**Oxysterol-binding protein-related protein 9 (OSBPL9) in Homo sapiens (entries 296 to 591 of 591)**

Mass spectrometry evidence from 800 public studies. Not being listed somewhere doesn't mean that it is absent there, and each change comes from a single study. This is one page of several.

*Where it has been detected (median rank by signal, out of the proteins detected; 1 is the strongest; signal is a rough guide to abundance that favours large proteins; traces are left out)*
  MCF7 and T47D cells — rank 3300 of 7400 (1 study)
  A549-ACE2 cells (Homo sapiens with Severe acute respiratory syndrome coronavirus 2) — rank 2900 of 5700 (3 studies, 2500 to 3500)
  LX-2 cells — rank 3200 of 7300 (2 studies, 2800 to 3700)
  pericytes (Homo sapiens with Severe acute respiratory syndrome coronavirus 2) — rank 3100 of 6500 (1 study)
  SW620 cells — rank 3100 of 6800 (3 studies, 2300 to 3600)
  SH-SY5Y cells — rank 3300 of 7500 (11 studies, middle half 3000 to 3500)
  A375R cells — rank 2900 of 5600 (1 study)
  synovial fibroblasts — rank 2900 of 6000 (1 study)
  carotid atherosclerotic plaque — rank 2500 of 4400 (1 study)
  fibroblasts — rank 3200 of 7000 (4 studies, 2600 to 3800)
  epidermis of skin equivalent — rank 2300 of 3700 (1 study)
  pericytes (Homo sapiens with Human immunodeficiency virus 1 with Severe acute respiratory syndrome coronavirus 2) — rank 3100 of 6500 (1 study)
  pheochromocytoma cells — rank 2300 of 3600 (1 study)
  iPSC-derived microglia — rank 3100 of 6500 (3 studies, 2000 to 3400)
  SK-HEP-1 cells — rank 2300 of 3600 (1 study)
  anterior lens capsule — rank 2800 of 5500 (1 study)
  SK-OV-3 cells — rank 2700 of 4900 (2 studies, 2400 to 3000)
  pancreatic tumor — rank 3500 of 8200 (2 studies, 2800 to 4100)
  Caco-2 cells — rank 2900 of 5700 (4 studies, 2500 to 3100)
  HCC1937 cells — rank 2400 of 4100 (1 study)
  breast — rank 3100 of 6600 (2 studies, 2800 to 3400)
  mesangial cells — rank 3200 of 6800 (1 study)
  HFFF-TERT fibroblasts — rank 3200 of 6900 (2 studies)
  SD-1 cells — rank 2900 of 5700 (1 study)
  tumor pericytes — rank 2900 of 5600 (1 study)
  iPSC-derived neurons — rank 3200 of 6900 (5 studies, 2000 to 4800)
  gastric cancer cell lines — rank 3300 of 7500 (1 study)
  astrocytes — rank 2700 of 4800 (2 studies, 1800 to 3500)
  THP-1 macrophages — rank 2900 of 5500 (4 studies, 2100 to 3600)
  MKL-1 cells (Homo sapiens with Merkel cell polyomavirus) — rank 2400 of 3900 (1 study)
  vertebra bone marrow — rank 2900 of 5400 (1 study)
  HFFF-TERT fibroblasts (Homo sapiens with Vaccinia virus) — rank 3300 of 6900 (2 studies, 3200 to 3300)
  QH cells — rank 2300 of 3500 (1 study)
  A549-ACE2 cells — rank 2900 of 5700 (3 studies, 2600 to 3700)
  RS4;11 cells — rank 3000 of 5800 (1 study)
  KURAMOCHI cells — rank 2800 of 5100 (1 study)
  SET-2 cells — rank 3000 of 5900 (1 study)
  ERα-CALUX cells — rank 2700 of 4700 (1 study)
  IMR-90 cells — rank 3400 of 7500 (1 study)
  cortical organoids — rank 2700 of 4900 (3 studies, 2100 to 3100)
  prefrontal cortex — rank 3600 of 8500 (1 study)
  U1 cells (Homo sapiens with Human immunodeficiency virus 1) — rank 3200 of 6400 (1 study)
  colorectal tumor — rank 3500 of 8000 (2 studies, 2900 to 4200)
  brain microvascular endothelial cells — rank 2800 of 5100 (4 studies, 2600 to 3600)
  Caco-2 cells (Homo sapiens with Severe acute respiratory syndrome coronavirus 2) — rank 2900 of 5200 (3 studies, 2500 to 3100)
  SU.86.86 cells — rank 3500 of 7900 (1 study)
  patient-derived tumoroids — rank 3200 of 6600 (1 study)
  iPSC-derived cortical neurons — rank 2900 of 5500 (2 studies)
  A549 cells (Homo sapiens with Influenza B virus) — rank 2900 of 5300 (1 study)
  KGN cells — rank 2500 of 4100 (3 studies, 2400 to 2700)
  PEO1 cells — rank 3200 of 6300 (1 study)
  SW1463 cells — rank 3700 of 8600 (1 study)
  A549 cells (Homo sapiens with Severe acute respiratory syndrome coronavirus 2) — rank 2700 of 4500 (3 studies, 1600 to 3500)
  SK-N-BE(2) cells — rank 3200 of 6600 (2 studies, 3000 to 3500)
  bone marrow mesenchymal progenitor cells — rank 2400 of 3500 (1 study)
  differentiated neural progenitor cells — rank 3100 of 5900 (1 study)
  CD4+ T cells — rank 3500 of 7700 (2 studies, 3400 to 3700)
  AC16 cells (Homo sapiens with Severe acute respiratory syndrome coronavirus 2) — rank 2700 of 4400 (1 study)
  hepatic stellate cells — rank 3200 of 6400 (1 study)
  cancer-associated fibroblasts — rank 3300 of 6700 (2 studies, 3000 to 3600)
  WaGa cells (Homo sapiens with Merkel cell polyomavirus) — rank 2600 of 4200 (1 study)
  enteroids — rank 3200 of 6300 (1 study)
  AML cells — rank 3200 of 6200 (2 studies, 3100 to 3200)
  ChiPS4 cells — rank 2500 of 3900 (1 study)
  NCI-H1975 cells — rank 3600 of 7900 (1 study)
  THP-1 cells — rank 3200 of 6100 (7 studies, 2600 to 4200)
  RKO cells — rank 3400 of 7100 (4 studies, 2700 to 4200)
  NCI-H929 cells — rank 3800 of 8500 (1 study)
  Huh7 cells (Homo sapiens with Severe acute respiratory syndrome coronavirus 2) — rank 3100 of 5900 (2 studies, 2300 to 4000)
  293T cells (Homo sapiens with Severe acute respiratory syndrome coronavirus 2) — rank 3600 of 7600 (1 study)
  OVSAHO cells — rank 2900 of 5000 (1 study)
  bladder cancer cell lines — rank 2900 of 4900 (1 study)
  medulloblastoma tumor — rank 3700 of 8300 (1 study)
  skeletal muscle myotubes — rank 2400 of 3600 (1 study)
  Ishikawa cells — rank 3400 of 6800 (1 study)
  D283 Med cells — rank 4000 of 9600 (1 study)
  mammary xenograft tumor (Homo sapiens with Mus musculus) — rank 3700 of 8100 (1 study)
  293T cells — rank 3600 of 7600 (1 study)
  cultured cancer cells — rank 3800 of 8300 (1 study)
  OCI-AML3 cells — rank 3000 of 5200 (2 studies, 2200 to 3700)
  RPTEC/TERT1 cells — rank 2600 of 4000 (1 study)
  UT-7 cells — rank 3200 of 5900 (1 study)
  liver — rank 3000 of 5200 (10 studies, middle half 2500 to 3100)
  Huh7 cells — rank 3600 of 7500 (8 studies, middle half 3300 to 4100)
  skeletal muscle — rank 2800 of 4700 (3 studies, 2500 to 3400)
  Capan-2 cells — rank 2900 of 4900 (1 study)
  iPSC-derived astrocytes — rank 3400 of 6900 (3 studies, 2300 to 3800)
  cholangiocytes — rank 3600 of 7500 (1 study)
  primary hepatocytes — rank 3100 of 5400 (2 studies, 2900 to 3200)
  fibroblasts (Homo sapiens with human cytomegalovirus) — rank 3400 of 6600 (1 study)
  mature monocyte-derived dendritic cells (Homo sapiens with human herpesvirus 1) — rank 2600 of 3800 (1 study)
  neural progenitor cells — rank 3600 of 7300 (3 studies, 3000 to 4100)
  kidney tubules — rank 2900 of 5000 (1 study)
  HFF-1 cells (Homo sapiens with Human betaherpesvirus 5) — rank 3000 of 5100 (1 study)
  VCaP cells — rank 3500 of 7100 (1 study)
  Merkel cell carcinoma xenograft tumor (Homo sapiens with Mus musculus) — rank 4300 of 11000 (1 study)
  pancreatic islets — rank 3200 of 5800 (2 studies, 2000 to 4400)
  myocardium — rank 3300 of 6000 (1 study)
  breast tumor — rank 3500 of 6700 (1 study)
  prostate cancer cells — rank 3900 of 8400 (2 studies, 3200 to 4500)
  subcutaneous adipose tissue — rank 2900 of 4800 (2 studies, 2200 to 3600)
  cerebellum — rank 2600 of 3900 (1 study)
  cerebral cortex — rank 3300 of 6100 (2 studies, 2800 to 3800)
  colon organoids — rank 3100 of 5400 (2 studies, 2200 to 4000)
  dermal lymphatic endothelial cells — rank 2900 of 4600 (1 study)
  melanoma — rank 3700 of 7400 (2 studies, 3400 to 3900)
  THP-1 macrophages (Homo sapiens with Vaccinia virus) — rank 3600 of 7200 (1 study)
  ML-2 cells — rank 3300 of 5800 (1 study)
  22Rv1 cells — rank 3300 of 5900 (2 studies, 2900 to 3700)
  low-grade serous ovarian carcinoma cell lines — rank 3200 of 5500 (1 study)
  LS1034 cells — rank 3800 of 7900 (1 study)
  KG-1 cells — rank 3300 of 6000 (1 study)
  HEK293T cells (Homo sapiens with Severe acute respiratory syndrome coronavirus 2) — rank 3100 of 5200 (1 study)
  U937 cells — rank 3400 of 6100 (4 studies, 3100 to 3600)
  KM12L4a cells — rank 3200 of 5600 (1 study)
  granulosa cells — rank 3100 of 5200 (2 studies, 2500 to 3700)
  EBC-1 cells — rank 3600 of 7100 (1 study)
  KG-1a cells — rank 3400 of 6000 (1 study)
  LNCaP cells — rank 3500 of 6400 (4 studies, 2500 to 3800)
  iPSC-derived retinal pigment epithelium — rank 3800 of 7600 (1 study)
  mammary epithelial and breast cancer cell lines — rank 2800 of 4300 (1 study)
  thyroid gland — rank 2800 of 4100 (2 studies, 2700 to 2900)
  pancreas — rank 3500 of 6300 (2 studies, 3400 to 3500)
  gingival fibroblasts (Homo sapiens with Human alphaherpesvirus 1) — rank 3100 of 5200 (1 study)
  Huh7 xenograft tumor (Homo sapiens with Mus musculus) — rank 2900 of 4400 (1 study)
  ES-2 cells — rank 3100 of 4800 (1 study)
  RPE1 cells — rank 3100 of 5100 (2 studies, 3100 to 3200)
  PNT1A cells — rank 3200 of 5300 (1 study)
  medulloblastoma — rank 3900 of 7700 (2 studies, 3700 to 4000)
  iPSC-derived cardiomyocytes — rank 3500 of 6400 (4 studies, 2800 to 3600)
  Mono-Mac-6 cells — rank 3400 of 6000 (1 study)
  Kasumi-1 cells — rank 3100 of 5000 (2 studies, 2800 to 3500)
  MOLT-4 cells — rank 3300 of 5600 (2 studies, 3300 to 3400)
  neural stem cells — rank 4100 of 8400 (2 studies, 3700 to 4500)
  acute myeloid leukemia cells — rank 2900 of 4300 (1 study)
  MV4-11 cells — rank 3800 of 7000 (4 studies, 3100 to 5100)
  umbilical vein endothelial cells — rank 3400 of 5900 (3 studies, 1800 to 3900)
  midbrain organoids — rank 3600 of 6300 (1 study)
  HaCaT cells (Homo sapiens with Human alphaherpesvirus 1) — rank 3400 of 5800 (1 study)
  pluripotent stem cells — rank 3400 of 5600 (1 study)
  temporal cortex — rank 3300 of 5300 (1 study)
  MM6 cells — rank 3500 of 5900 (1 study)
  lung — rank 3500 of 5800 (5 studies, 1700 to 3900)
  JeKo-1 cells — rank 3400 of 5500 (1 study)
  EA.hy926 cells — rank 4000 of 7900 (2 studies, 3700 to 4400)
  CD34+ hematopoietic stem/progenitor cells — rank 3800 of 7000 (1 study)
  NB4 cells — rank 3500 of 6000 (1 study)
  SKM-1 cells — rank 3500 of 6000 (1 study)
  SK-N-BE(2) cells (Homo sapiens with Human alphaherpesvirus 3) — rank 3400 of 5600 (1 study)
  heart left ventricle — rank 3800 of 6800 (2 studies, 3600 to 4000)
  ovarian tumor — rank 3900 of 7300 (3 studies, 2600 to 4300)
  fibroblasts (Homo sapiens with Murine respirovirus) — rank 3900 of 7300 (1 study)
  EOL-1 cells — rank 3500 of 5900 (1 study)
  bone marrow plasma cells — rank 3200 of 4900 (2 studies, 2700 to 3800)
  double-positive cells — rank 3500 of 5800 (1 study)
  AGS cells — rank 3300 of 5300 (3 studies, 2700 to 3400)
  bronchoalveolar lavage fluid — rank 3100 of 4600 (1 study)
  HBEC3-KT cells — rank 3100 of 4600 (1 study)
  HepAD38 cells — rank 3100 of 4400 (1 study)
  OV231 cells — rank 3900 of 7200 (1 study)
  MFM223 and MDA-MB-231 cells — rank 3900 of 6900 (1 study)
  neurons — rank 3600 of 5800 (1 study)
  LP-1 cells — rank 4200 of 8100 (1 study)
  OE33 cells — rank 3500 of 5500 (1 study)
  A549-ACE2 cells (Homo sapiens with Severe acute respiratory syndrome-related coronavirus) — rank 3500 of 5700 (1 study)
  KBM-7 cells — rank 4100 of 7500 (1 study)
  pelvis bone marrow — rank 3500 of 5500 (1 study)
  endothelial colony forming cells — rank 4300 of 8300 (1 study)
  NIH:OVCAR-3 cells — rank 3300 of 4900 (1 study)
  craniopharyngioma — rank 3400 of 5300 (1 study)
  CD4+CCR6- T cells — rank 3400 of 5000 (1 study)
  leukemic stem/progenitor cells — rank 4200 of 7800 (1 study)
  hepatocytes — rank 3500 of 5200 (2 studies, 3400 to 3500)
  right atrium — rank 3500 of 5200 (2 studies, 3400 to 3600)
  Mast97 cells — rank 4500 of 8700 (1 study)
  vertebra — rank 3700 of 5700 (1 study)
  NCI-H2030 cells — rank 3600 of 5600 (2 studies, 2900 to 4300)
  cancer cell lines — rank 4000 of 6900 (2 studies, 3500 to 4600)
  white matter — rank 4100 of 6900 (1 study)
  left atrium — rank 3600 of 5300 (1 study)
  mobilized peripheral blood CD34+ cells — rank 4500 of 8300 (1 study)
  astrocytes (Homo sapiens with Severe acute respiratory syndrome coronavirus 2) — rank 3700 of 5600 (1 study)
  brain organoids (Homo sapiens with Oropouche virus) — rank 3600 of 5200 (1 study)
  ME-1 cells — rank 3700 of 5800 (1 study)
  KCNR cells — rank 4600 of 8700 (1 study)
  LS174T cells — rank 3800 of 6000 (1 study)
  telencephalic organoids — rank 3800 of 5900 (1 study)
  OPM-2 cells — rank 4500 of 8100 (1 study)
  exocrine pancreas — rank 4100 of 6700 (1 study)
  OCI-AML2 cells — rank 3900 of 6100 (1 study)
  jejunal enteroids — rank 4100 of 6700 (1 study)
  pancreatic neuroendocrine neoplasm — rank 4200 of 7000 (1 study)
  SEM cells — rank 4600 of 8100 (1 study)
  VL-17A cells — rank 4000 of 6100 (1 study)
  pancreatic stroma — rank 3700 of 5300 (1 study)
  prostate cancer organoids — rank 4300 of 7100 (1 study)
  peripheral blood leukemia cells — rank 3900 of 5700 (2 studies, 3700 to 4000)
  PL-21 cells — rank 3900 of 5700 (1 study)
  lung tumor — rank 4200 of 6600 (3 studies, 3200 to 4300)
  astrocytes (Homo sapiens with Human immunodeficiency virus 1 with Severe acute respiratory syndrome coronavirus 2) — rank 3900 of 5600 (1 study)
  jejunal enterocytes — rank 4100 of 6200 (1 study)
  colon goblet cells — rank 4300 of 6800 (1 study)
  thoracic aorta — rank 4300 of 6800 (1 study)
  SIG-M5 cells — rank 4000 of 5800 (1 study)
  liver metastasis — rank 4400 of 7000 (1 study)
  transplanted colon organoids — rank 4400 of 6700 (1 study)
  esophagus — rank 4200 of 6000 (1 study)
  BE(2)-C cells — rank 4600 of 7400 (1 study)
  jejunal mucosa — rank 4500 of 6400 (1 study)
  LNCaP AI cells — rank 4600 of 6700 (1 study)
  fibroblasts (Homo sapiens with Human betaherpesvirus 5) — rank 4800 of 6900 (1 study)
  TT cells — rank 5200 of 8100 (1 study)
  MAST109 cells — rank 5600 of 8700 (1 study)

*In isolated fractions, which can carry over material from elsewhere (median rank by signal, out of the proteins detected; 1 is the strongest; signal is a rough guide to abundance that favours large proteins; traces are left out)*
  A549 cells, late endosomes (Homo sapiens with Influenza A virus) — rank 1100 of 7200 (1 study)
  Huh7 cells, cytoplasm — rank 1000 of 5700 (1 study)
  PC-3 cells, membranes — rank 940 of 4600 (1 study)
  fibroblasts, cytosol (Homo sapiens with Murine respirovirus) — rank 1100 of 5900 (1 study)
  fibroblasts, cytosol — rank 1200 of 6100 (1 study)
  K562 cells, lysosomal insoluble fraction — rank 920 of 3600 (1 study)
  HEK293F cells, microsomes — rank 990 of 3500 (1 study)
  retinal pigment epithelium, mitochondria-enriched fraction — rank 1100 of 4100 (1 study)
  HEK293F cells, cytoplasm — rank 1300 of 5700 (1 study)
  HEK293 cells, nucleoplasm — rank 1100 of 4000 (1 study)
  K562 cells, lysosomes — rank 1100 of 3700 (1 study)
  A549 cells, early endosomes (Homo sapiens with Influenza A virus) — rank 2200 of 7400 (1 study)

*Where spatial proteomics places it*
  cytosol, including cytoskeleton (UniProt gives late endosome membrane and Golgi) — U251 cells
  plasma membrane (UniProt gives late endosome membrane and Golgi) — iNeurons

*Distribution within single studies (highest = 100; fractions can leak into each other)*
  embryoid bodies 100, embryonic stem cells 46, foreskin fibroblasts 44
  HEL92.1.7 cells 100, SD-1 cells 85, SET-2 cells 79, RS4;11 cells 79, down to HL-60 cells 28
  COR-L24 cells 100, KYSE-270 cells 97, SU.86.86 cells 65, TT cells 22
  HuH-1 cells 100, SNU-387 cells 98, HLE cells 90, HuH-6 cells 90, down to PLC/PRF/5 cells 49
  LPS141 cells 100, A431 cells 85, SK-MEL-147 cells 73, SK-MEL-2 cells 65, down to NCI-H2030 cells 32
  PANC-1 cells 100, MIA PaCa-2 cells 74, HPAC cells 68, Panc 10.05 cells 66, down to SW1990 cells 39
  HuH-1 cells 100, SNU-387 cells 97, HLE cells 90, Huh-6 cells 89, down to PLC/PRF/5 cells 49
  JHOC-5 cells 100, CaOV3 cells 95, KURAMOCHI cells 71, OVSAHO cells 64, down to A2780 cells 33
  fractions of HEK293T cells: whole 100, microsomes 64, SEC61b-positive ER membrane vesicles 39

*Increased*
  SARS-CoV-2 infection (24 h) vs mock [human Calu-3 cells]: 1.6× (n=3)
  120 days of differentiation vs undifferentiated stem cells [human neocortex-derived neuroepithelial stem cell cultures]: 1.5× (n=2)
  embryoid body differentiation vs undifferentiated stem cells [embryoid bodies differentiated from human HS980 embryonic stem cells vs human HS980 embryonic stem cells]: 2.1× (n=3)
  sodium butyrate plus IL-5 (5 days) vs undifferentiated [human HL-60 clone 15 cells]: 1.5× (n=4)
  induced hepatocytes vs iPSCs, both control [induced hepatocytes differentiated from human iPSCs in culture vs human induced pluripotent stem cells]: 2.4× (n=5)
  day 40 neurons vs undifferentiated iPSCs [human iPSC-derived NGN2-induced glial-free excitatory neurons (igNeurons) differentiated from iPSCs]: 2.3× (n=3)
  CDS2 knockout vs control sgRNA [human K562 leukemia cells]: 1.6× (n=4)
  MDA-MB-231 triple-negative breast cancer cells vs non-tumorigenic MCF-10A cells [human MDA-MB-231 breast cancer cells vs human MCF-10A breast epithelial cells]: 2.3× (n=9)
  5 uM brequinar (7 days) vs DMSO [human PaTu-8902 pancreatic cancer cells]: 1.3× (n=3)
  STAU1 knockdown vs control [human RD embryonal rhabdomyosarcoma cells]: 2.5× (n=3)
  48 h after enzymatic dissociation vs undissociated monolayer [human induced pluripotent stem cell-derived retinal pigment epithelium monolayers]: 1.4× (n=3)
  FLCN knockout vs FLCN wild-type [human RPTEC/TERT1 renal proximal tubular epithelial cells]: 1.7× (n=3)

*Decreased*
  22Rv1 prostate cancer cells vs benign RWPE-1 cells, both in MEM [human 22Rv1 prostate cancer cells vs human RWPE-1 benign prostate epithelial cells]: 2× (n=3)
  cerebral amyloid angiopathy vs non-demented controls (Braak 0-3) [frontal cortex tissue homogenates from human donors]: 1.9× (n=5)
  iPSC 201B7 vs parental dermal fibroblasts [human induced pluripotent stem cells 201B7 vs human dermal fibroblasts HDF1388 in culture]: 1.7× (n=3)
  day 4 of differentiation vs day 0 iPSCs [human Ff-I01 iPSCs differentiated into hepatocyte-like cells in 2D culture]: 1.4× (n=2)
  day 7 of differentiation vs day 0 iPSCs [human Ff-I01 iPSCs differentiated into hepatocyte-like cells in 2D culture]: 1.6× (n=3)
  differentiation day 3 (72 h) vs proliferating myoblasts (day -1) [immortalized human KM155C25 skeletal muscle satellite cells]: 1.4× (n=3)
  differentiation day 4 (96 h) vs proliferating myoblasts (day -1) [immortalized human KM155C25 skeletal muscle satellite cells]: 1.4× (n=3)
  LNCaP prostate cancer cells vs benign RWPE-1 cells, both in MEM [human LNCaP prostate cancer cells vs human RWPE-1 benign prostate epithelial cells]: 2× (n=3)
  day 59 duct-like organoids vs day 13 pancreatic progenitors [pancreatic cells differentiated in vitro from human embryonic stem cell line HUES8]: 1.4× (n=3)
  retinoic acid (7 days) vs vehicle [human SH-SY5Y neuroblastoma cells]: quantified only in vehicle 7 d (n=3)

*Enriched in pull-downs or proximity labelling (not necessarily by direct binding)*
  mycBirA*-Rab25 vs mycBirA* alone [streptavidin pull-downs from human A2780 ovarian cancer cells expressing mycBirA*]: quantified only in Rab25 (n=4)
  His-VAPA pull-down vs His-GFP alone [His-tag pull-downs from cultured human cells]: 2.4× (n=4)
  HA lysosome IP vs FLAG control IP, both DMSO-treated [lysosome immunoprecipitates (LysoIP, HA-tagged) from patient-derived glioblastoma stem-like cells vs FLAG-tag control immunoprecipitates from patient-derived glioblastoma stem-like cells]: quantified only in HA DMSO (n=4)
  HA lysosome IP vs FLAG control IP, both mepazine-treated [lysosome immunoprecipitates (LysoIP, HA-tagged) from patient-derived glioblastoma stem-like cells vs FLAG-tag control immunoprecipitates from patient-derived glioblastoma stem-like cells]: 3.5× (n=4)
  TurboID-CFTR WT pull-down vs non-transfected cells [streptavidin pull-downs of biotinylated proteins from human HEK293 cells]: quantified only in TurboID-CFTR WT (n=4)
  TurboID-TMEM192 vs cytosolic TurboID-NES, both after starvation and replenishment [streptavidin pull-downs of biotinylated proteins from human Flp-In T-REx 293 cells expressing TurboID fusions]: 120× (n=3)
  APEX2-SEC12 vs APEX2 alone, in TECPR2 mutant cells [human 293T cells expressing APEX2 alone or APEX2-tagged ER exit site components]: quantified only in MUT SEC12 (n=4)
  lysosomal APEX2 (LAMP1) vs cytosolic APEX2 (NES) [streptavidin pull-downs of APEX2-biotinylated proteins from human HEK293T cells]: 2.9× (n=3)
  late endosome/lysosome APEX2 (LAMTOR1) vs cytosolic APEX2 (NES) [streptavidin pull-downs of APEX2-biotinylated proteins from human HEK293T cells]: 2.1× (n=3)
  anti-AAK1 IP from wild-type vs AAK1 knockout cells [anti-AAK1 immunoprecipitates from human hTERT RPE1 cells]: 5.3× (n=4)
  EV RNA-tagged pull-down vs control, 5 h co-incubation [RNA-binding protein pull-downs from human Jurkat T cells co-incubated with EVs from RBE cells]: 3.8× (n=3)
  Kv1.3-TurboID fusion pull-down vs non-TurboID control pull-down [streptavidin pull-downs of biotinylated proteins from human Jurkat T cells]: quantified only in Kv1.3-TurboID (n=3)
  ERα BAR vs no-primary-antibody control [BAR pull-downs from human MCF7 cells]: 5.1× (n=3)
  BirA*-KRasG12V pull-down vs BirA* alone, cells on plastic dishes [streptavidin pull-downs from a human pancreatic cell line (KP4, Suit-2 or h6c7) expressing BirA* constructs]: 2.1× (n=3)
  APEX2-CCNF biotinylation with biotin-phenol vs without biotin-phenol [streptavidin pull-downs from human SH-SY5Y cells stably expressing myc-APEX2-CCNF]: quantified only in with biotin-phenol (n=3)
  PP-2 probe (5 µM) vs null probe (20 µM) [biotin-azide Neutravidin pull-downs of photo-crosslinked probe-labelled proteins from human SJSA-1 cells]: 2.7× (n=4)
  G3BP1-APEX vs NES-APEX pull-down, both with QUMA-1 and arsenate stress [streptavidin pull-downs of APEX-biotinylated proteins from tetracycline-induced human U2OS cells under sodium arsenate stress]: 2.2× (n=4)
  APEX2-LC3B pull-down vs APEX2 alone [streptavidin pull-downs from VPS37A knockout human U-2 OS cells expressing FLAG-APEX2, starved for 90 min]: 6.5× (n=3)
  RPA70 pull-down vs IgG control [anti-RPA70 immunoprecipitates from FACS-sorted G1-phase human U-2 OS FUCCI cells vs anti-IgG control immunoprecipitates from FACS-sorted G1-phase human U-2 OS FUCCI cells]: quantified only in RPA70 IP (n=4)
  MCL1 pull-down vs control IgG, in control siRNA cells [immunoprecipitates from human U2OS cells]: quantified only in MCL1 IP, control siRNA (n=3)
  MCL1 pull-down vs control IgG, in HUWE1 siRNA cells [immunoprecipitates from human U2OS cells]: quantified only in MCL1 IP, HUWE1 knockdown (n=3)

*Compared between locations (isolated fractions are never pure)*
  late vs early endosomes, infected without amphotericin B [Homo sapiens A549 cells]: 2.2× higher (n=3)
  nucleus vs cytosol, resting cells [Homo sapiens CD4+ T cells]: 2.7× lower (n=3)
  nuclear vs cytoplasmic fraction, mock-infected [Homo sapiens foreskin fibroblasts]: 11× lower (n=3)
  nuclear fraction vs cytoplasmic fraction [Homo sapiens HEK293F cells]: 2.7× lower (n=4)
  microsomes vs cell lysate [human HEK293T cells expressing cleavable epitope-tagged SEC61b]: 1.5× lower (n=3)
  hiPS cells vs HEK293 cells, both carrying inducible KRAB-dCas9 [Homo sapiens]: 2.2× lower (n=3)
  RKO cells vs iPSCs [Homo sapiens]: 1.7× lower (n=3)

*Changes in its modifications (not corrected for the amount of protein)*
  S3 phosphorylation (Q96SU4): 10% serum (10 min) vs untreated [human ML-1 cells]: 5.7× higher (n=4)
  S324 phosphorylation (Q96SU4): hypoxia and glucose deprivation vs normoxia and glucose-replete [human 5637 bladder cancer cells]: quantified only in 5637 normoxia (n=3)
  S324 phosphorylation (Q96SU4): Salmonella infection (30 min) vs uninfected [human HCT116 cells]: 2.5× higher (n=3)
  S324 phosphorylation (Q96SU4): Salmonella infection (2 h) vs uninfected [human HCT116 cells]: 1.9× higher (n=3)
  S324 phosphorylation (Q96SU4): cisplatin for 24 h vs untreated, V5 control cells [human OVCAR5 ovarian cancer cells]: 2.6× lower (n=4)
  S326 phosphorylation (Q96SU4): Salmonella infection (30 min) vs uninfected [human HCT116 cells]: 3.7× higher (n=3)
  S326 phosphorylation (Q96SU4): Salmonella infection (2 h) vs uninfected [human HCT116 cells]: 2.7× higher (n=3)
  S326 phosphorylation (Q96SU4): tamoxifen-resistant (TAMR) vs parental, both serum-starved and unstimulated [human MCF7 breast cancer cells]: 8.4× higher (n=3)
  S329 phosphorylation (Q96SU4): 10% serum (10 min) vs untreated [human DLD-1 cells]: 1.6× higher (n=4)
  S329 phosphorylation (Q96SU4): 10% serum (10 min) vs untreated [human MIA PaCa-2 cells]: 280× lower (n=4)